## Chenodeoxycholic acid 3-sulfate

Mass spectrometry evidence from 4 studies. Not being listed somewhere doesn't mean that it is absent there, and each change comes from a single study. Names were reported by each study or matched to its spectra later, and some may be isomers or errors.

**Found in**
- blood serum (Homo sapiens)  2 studies
- feces (Homo sapiens)  1 study
- urine (Homo sapiens)  1 study

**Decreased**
- centenarians vs elderly (85-89 years), in feces of healthy adult humans: 2.4-fold (n=108)